## Gpkow G-patch domain and KOW motifs-containing protein in Mus musculus

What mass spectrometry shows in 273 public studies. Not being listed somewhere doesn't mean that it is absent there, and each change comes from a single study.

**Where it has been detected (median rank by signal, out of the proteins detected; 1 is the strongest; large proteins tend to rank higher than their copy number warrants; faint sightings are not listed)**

• spermatocytes; no. 1300 of 7000 (1 study)
• induced regulatory T cells; no. 1000 of 3800 (1 study)
• naive CD4+ T cells; no. 1300 of 4200 (2 studies, 880 to 1700)
• activated splenocytes; no. 1500 of 5000 (1 study)
• spermatogonia; no. 1800 of 5900 (2 studies, 1400 to 2200)
• pluripotent stem cells; no. 2000 of 7000 (1 study)
• pelvis; no. 2000 of 6100 (1 study)
• B cells; no. 2000 of 6000 (3 studies, 1800 to 3200)
• spleen B cells; no. 2000 of 5900 (2 studies, 1900 to 2200)
• femur; no. 2100 of 6200 (1 study)
• activated CD4+ T cells; no. 1800 of 4600 (2 studies, 1400 to 2300)
• liver sinusoidal endothelial cells; no. 2200 of 6500 (1 study)
• MEF cells; no. 2000 of 5100 (1 study)
• MIN6 cells; no. 2100 of 5600 (2 studies, 1900 to 2200)
• activated B cells; no. 2400 of 7800 (2 studies, 2200 to 2700)
• CD4+ T cells; no. 2300 of 7100 (7 studies, 2000 to 3400)
• forebrain excitatory neurons; no. 1900 of 4700 (1 study)
• lymph node T cells; no. 2400 of 7000 (1 study)
• Th2 cells; no. 2400 of 7200 (2 studies, 2000 to 2900)
• MH22a cells; no. 2300 of 6300 (1 study)
• hepatoma cells; no. 2700 of 8600 (1 study)
• B16-F10 cells; no. 2500 of 7400 (1 study)
• CD8+ T cells; no. 2400 of 6700 (12 studies, middle half 2200 to 2800)
• glomeruli; no. 2900 of 9700 (1 study)
• B16 cells; no. 2200 of 5600 (1 study)
• posterior presomitic mesoderm; no. 2500 of 7400 (1 study)
• podocytes; no. 2600 of 7400 (1 study)
• immortalized bone marrow-derived macrophages; no. 2100 of 5100 (3 studies, 1800 to 3000)
• thymus; no. 2700 of 7900 (2 studies, 2500 to 2900)
• Ba/F3 cells; no. 2200 of 5300 (2 studies)
• GT1-7 cells; no. 1800 of 3700 (1 study)
• RAW264.7 cells; no. 2200 of 5300 (3 studies, 1800 to 3300)
• forearm bone; no. 2400 of 6400 (1 study)
• small intestine; no. 2400 of 6000 (2 studies, 1900 to 2900)
• anterior presomitic mesoderm; no. 2700 of 7500 (1 study)
• somites; no. 2700 of 7500 (1 study)
• kidney glomerulus; no. 2900 of 8800 (1 study)
• AML12 cells; no. 2000 of 4100 (3 studies, 1800 to 2100)
• bone marrow neutrophils; no. 1900 of 3400 (1 study)
• Th17 cells; no. 2500 of 6000 (1 study)
• inhibitory forebrain neurons; no. 2000 of 3800 (1 study)
• mast cells; no. 2600 of 6600 (1 study)
• embryo head; no. 2800 of 7400 (1 study)
• naive CD8+ T cells; no. 2300 of 4700 (2 studies, 2200 to 2400)
• NIH-3T3 cells; no. 2800 of 6800 (3 studies, 540 to 4000)
• BMA3.1A7 cells; no. 2500 of 5500 (1 study)
• Pfa1 cells; no. 2200 of 4100 (1 study)
• Neuro-2a cells; no. 2900 of 7200 (2 studies, 1800 to 4100)
• Hepa 1-6 cells; no. 2700 of 6100 (2 studies, 1600 to 3800)
• neural retina; no. 2800 of 6200 (2 studies, 2700 to 2800)
• J774A.1 cells; no. 2700 of 5900 (1 study)
• microglia; no. 2800 of 6700 (6 studies, 2300 to 5000)
• marginal zone B cells; no. 2400 of 4900 (1 study)
• IMG microglial cells; no. 3100 of 7700 (2 studies, 2700 to 3500)
• splenic marginal zone B cells; no. 2500 of 4900 (1 study)
• embryonic cerebral cortex; no. 2700 of 6200 (2 studies, 2400 to 3100)
• cortical neurons; no. 2800 of 6200 (4 studies, 2100 to 3200)
• T cells; no. 2700 of 6100 (3 studies, 2100 to 2800)
• pancreatic cancer cells; no. 3000 of 7100 (1 study)
• natural killer cells; no. 2400 of 4600 (2 studies, 2100 to 2700)
• bone marrow-derived macrophages; no. 2800 of 6300 (5 studies, 2000 to 3500)
• LLC cells; no. 2600 of 5500 (1 study)
• small cell lung cancer cells; no. 2700 of 5700 (1 study)
• muscle stem cells; no. 2700 of 5900 (2 studies, 2500 to 3000)
• intestine; no. 3200 of 7800 (2 studies, 2900 to 3400)
• lung adenocarcinoma cells; no. 2700 of 5500 (1 study)
• bone marrow pro/pre-B cells; no. 2300 of 4200 (1 study)
• neuroblastoma tumor; no. 3300 of 8200 (2 studies, 3100 to 3500)
• mIMCD-3 cells; no. 2600 of 5100 (2 studies, 2400 to 2900)
• cytotoxic T cells; no. 3000 of 6600 (5 studies, 2700 to 3700)
• embryonic fibroblasts; no. 3000 of 6700 (15 studies, middle half 2200 to 3400)
• peritoneal macrophages; no. 3000 of 6800 (1 study)
• retina; no. 2500 of 4600 (8 studies, middle half 1800 to 2900)
• preMegE bone marrow progenitors; no. 2400 of 4200 (1 study)
• bone marrow inflammatory monocytes; no. 3000 of 6700 (1 study)
• blood progenitor cells; no. 3400 of 8300 (1 study)
• large intestine; no. 3200 of 7300 (1 study)
• MutuDC cells; no. 3000 of 6400 (1 study)
• intestinal crypts; no. 2400 of 4100 (1 study)
• γδT17 cells; no. 2900 of 6100 (1 study)
• ML-1 cells; no. 3100 of 7000 (1 study)
• glomerulus; no. 3000 of 6300 (3 studies, 3000 to 5700)
• bEnd.3 cells; no. 2800 of 5300 (2 studies)
• midbrain; no. 2700 of 5100 (1 study)
• CGR8 cells; no. 3000 of 6000 (1 study)
• embryonic stem cells; no. 3000 of 6100 (9 studies, middle half 2700 to 3600)
• fibroblasts; no. 3100 of 6400 (2 studies, 2800 to 3400)
• spleen; no. 3500 of 8100 (7 studies, 1900 to 4200)
• liver endothelial cells; no. 2500 of 4100 (1 study)
• bone marrow; no. 3400 of 7600 (2 studies, 2500 to 4300)
• paw skin; no. 3300 of 6900 (2 studies)
• lung fibroblasts; no. 3300 of 7100 (1 study)
• colon epithelial cells; no. 3300 of 6800 (3 studies, 2700 to 3800)
• kidney tubules; no. 3100 of 6100 (2 studies, 3000 to 3100)
• forebrain; no. 3400 of 7600 (1 study)
• ovary; no. 3400 of 6900 (2 studies, 2800 to 3900)
• subcutaneous white adipose tissue; no. 3400 of 7100 (2 studies, 3300 to 3500)
• immortalized macrophages; no. 2900 of 4900 (1 study)
• primary myoblasts; no. 3200 of 6000 (1 study)
• BV-2 cells; no. 3500 of 7100 (2 studies, 3100 to 3900)
• preCFU-E bone marrow progenitors; no. 2800 of 4400 (1 study)
• diaphragm; no. 3300 of 6100 (1 study)
• pancreatic epithelial cells; no. 3100 of 5400 (1 study)
• lung; no. 3700 of 7400 (8 studies, middle half 3300 to 4100)
• blastocyst; no. 3100 of 5200 (2 studies, 2700 to 3400)
• heart left ventricle; no. 3100 of 5100 (1 study)
• neocortex; no. 3100 of 5100 (1 study)
• cancer-associated fibroblasts; no. 3200 of 5500 (1 study)
• AML cells; no. 3200 of 5600 (1 study)
• subcutaneous adipose tissue; no. 3400 of 6200 (2 studies, 2400 to 4400)
• visceral adipose tissue; no. 3400 of 6300 (2 studies, 2300 to 4500)
• stomach; no. 3800 of 7700 (2 studies, 3300 to 4200)
• mini-oocytes; no. 3400 of 6000 (1 study)
• cerebellum; no. 3600 of 6900 (3 studies, 2900 to 3600)
• C2C12 cells; no. 3400 of 6100 (2 studies, 3300 to 3600)
• tenocytes; no. 3500 of 6200 (1 study)
• CLU177 cells; no. 2800 of 4100 (1 study)
• primary neurons; no. 4200 of 9200 (1 study)
• brain endothelial cells; no. 3200 of 5200 (2 studies, 1900 to 4500)
• LM3 cells; no. 3400 of 5800 (1 study)
• pancreatic islets; no. 4100 of 8400 (3 studies, 3900 to 5600)
• brown adipose tissue; no. 4000 of 7900 (1 study)
• hematopoietic progenitor cells; no. 3600 of 6600 (1 study)
• spinal cord stem cell cultures; no. 4000 of 7700 (1 study)
• colon; no. 4100 of 8200 (4 studies, 3100 to 4600)
• cortical neurons (Mus musculus with West Nile virus); no. 3200 of 4800 (1 study)
• cultured hippocampal neurons; no. 3000 of 4400 (1 study)
• gonadal adipose tissue; no. 3700 of 6400 (1 study)
• pancreas; no. 4000 of 7400 (2 studies, 3600 to 4400)
• liver; no. 3900 of 7000 (19 studies, middle half 3000 to 4200)
• skin fibroblasts; no. 3400 of 5400 (1 study)
• kidney; no. 3900 of 6800 (7 studies, 1900 to 4300)
• testis; no. 4200 of 7800 (4 studies, 2500 to 5500)
• colon (Mus musculus with Citrobacter rodentium); no. 3300 of 4700 (1 study)
• heart; no. 3600 of 5700 (4 studies, 2700 to 4200)
• dorsal root ganglion; no. 4600 of 8800 (2 studies, 4300 to 4900)
• thalamus; no. 4600 of 8800 (1 study)
• head; no. 3800 of 5800 (1 study)
• striatum; no. 4200 of 7000 (2 studies, 3100 to 5200)
• astrocytes; no. 4200 of 6800 (2 studies, 3600 to 4800)
• lung tumor; no. 3800 of 5500 (1 study)
• brain; no. 4500 of 7600 (8 studies, middle half 3700 to 4700)
• N9 microglia; no. 4100 of 6300 (1 study)
• splenic red pulp macrophages; no. 4200 of 6400 (1 study)
• cardiac outflow tract; no. 4200 of 6200 (1 study)
• spinal cord macrophages; no. 5000 of 8400 (1 study)
• cortical astrocytes; no. 4400 of 6500 (1 study)
• thoracic aorta; no. 4900 of 7900 (1 study)
• cultured microglia; no. 4700 of 7000 (1 study)
• skeletal muscle; no. 4900 of 7500 (2 studies, 4200 to 5500)
• sciatic nerve; no. 4900 of 7100 (2 studies, 4800 to 4900)
• round spermatids; no. 4900 of 7000 (1 study)
• hippocampus; no. 4900 of 7200 (2 studies, 4600 to 5300)

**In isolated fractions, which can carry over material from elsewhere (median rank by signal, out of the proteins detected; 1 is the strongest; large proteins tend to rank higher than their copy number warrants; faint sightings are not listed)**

• retina outer nuclear layer, outer nuclear layer; no. 730 of 3200 (1 study)
• embryonic stem cells, chromatin; no. 1900 of 7900 (1 study)
• pluripotent stem cells, chromatin; no. 1700 of 5600 (1 study)
• bone marrow, cytoplasm; no. 2400 of 8000 (1 study)

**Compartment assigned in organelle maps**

• endoplasmic reticulum (UniProt gives nucleus); cortical neurons, primary neurons
• nucleus; liver

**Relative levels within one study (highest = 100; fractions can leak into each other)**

• microglia 100, BV-2 cells 47, cultured microglia 11
• small intestine 100, bone marrow 68, liver 66, spleen 66, down to heart 29
• paw skin 100, dorsal root ganglion 54, dorsal spinal cord 41, sciatic nerve 15
• fractions of neural stem cells: nucleus 100, whole 60, cytosol 29

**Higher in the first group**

• wild-type C. rodentium-attached cells (6 dpi) vs uninfected, in EpCAM+ colonic epithelial cells sorted from distal colon of C57BL/6 mice: 1.5-fold (n=3)
• CRM12 C. rodentium-attached cells (6 dpi) vs uninfected, in EpCAM+ colonic epithelial cells sorted from distal colon of C57BL/6 mice: 1.5-fold (n=3)
• 2i + LIF medium vs serum + LIF medium, in chromatin purified by SPACE from 46C mouse embryonic stem cells: 1.6-fold (n=2)
• 120 h vs 0 h, in mouse embryonic stem cell-derived gastruloids: 2.8-fold (n=3)
• medium from Atg7 knockout adipocytes vs medium from wild type adipocytes, both on high-fat diet, in medium conditioned for 24 h by gonadal white adipose tissue adipocytes from high-fat-diet-fed mice: 2.6-fold (n=4)
• 24 h 2D culture of primary hepatocytes vs whole liver, in primary hepatocytes isolated from liver of adult male C57BL/6NTac mice and 2D-cultured vs liver of adult male C57BL/6NTac mice: quantified only in Cultured 24 h (n=8)
• round spermatids vs late diplotene spermatocytes, in sorted male germ cells from mouse testis: 3.3-fold (n=3)

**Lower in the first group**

• LPS + IL-4 stimulation vs naive, in primary B cells from mouse lymph nodes, activated in culture: 1.6-fold (n=3)
• activated vs naive, in primary B cells from mouse lymph nodes: 1.9-fold (n=3)
• anti-CD40 + IL-4 (40 h) vs naive, in B cells purified from lymph nodes of adult C57BL/6 mice: 1.6-fold (n=3)
• anti-IgM + anti-CD40 + IL-4 (40 h) vs naive, in B cells purified from lymph nodes of adult C57BL/6 mice: 1.5-fold (n=3)
• anti-IgM + IL-4 (40 h) vs naive, in B cells purified from lymph nodes of adult C57BL/6 mice: 1.7-fold (n=3)
• leukemia with homozygous mutant IL7R vs control pro/pre-B cells, in sorted CD45-intermediate B220-intermediate IgM-negative pro- and pre-B cell precursors from bone marrow of mice: 1.6-fold (n=3)
• 4 weeks vs 1 week of age, in brain of C57BL/6J mice: 1.9-fold (n=9)
• day 3 vs day 0 of reprogramming, wild-type, in mouse embryonic fibroblasts and early iPSC colonies during reprogramming with Yamanaka factors: 1.7-fold (n=3)
• XO vs XX wild type, in female 1.8 XX mouse embryonic stem cells: 1.7-fold (n=6)
• Alpk3 W1538X mutant (control AAV9) vs wild type, in hearts of adult C57BL/6J mice: 1.8-fold (n=5)
• Lrrc58 siRNA B vs scramble siRNA, in primary hepatocytes isolated from mouse liver, cultured: 1.4-fold (n=5)
• postnatal day 5 vs day 2, in oocytes isolated from mouse ovaries: 2-fold (n=6)
• postnatal day 10 vs day 5, in oocytes isolated from mouse ovaries: 1.6-fold (n=6)
• postnatal day 15 vs day 10, in oocytes isolated from mouse ovaries: 2-fold (n=6)
• beta-cell Vps41 knockout vs floxed control, in pancreatic islets of female mice: 2-fold (n=3)
• early pachytene vs zygotene spermatocytes, in sorted male germ cells from mouse testis: 1.7-fold (n=3)
• early diplotene vs late pachytene spermatocytes, in sorted male germ cells from mouse testis: 1.7-fold (n=3)

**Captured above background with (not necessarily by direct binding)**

• MECP2 BioID pull-down vs luciferase BioID control, in BioID streptavidin pull-downs from cultured mouse cortical neurons: 2.5-fold (n=3)
• MCM2-TurboID pull-down vs control, in streptavidin pull-downs of biotinylated proteins from S-phase synchronized mouse NIH3T3 cells: quantified only in MCM2 (n=2)

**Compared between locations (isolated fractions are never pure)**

• kidney vs liver, ZT4, in Mus musculus nuclear extract: 1.6-fold lower (n=3)
• nucleus vs whole cell input, in mouse neural stem cells: 1.7-fold higher (n=4)
• nucleus vs cytosol, in mouse neural stem cells: 3.4-fold higher (n=4)
• outer nuclear layer vs photoreceptor segments, in control mice, in Mus musculus: 2.7-fold higher (n=6)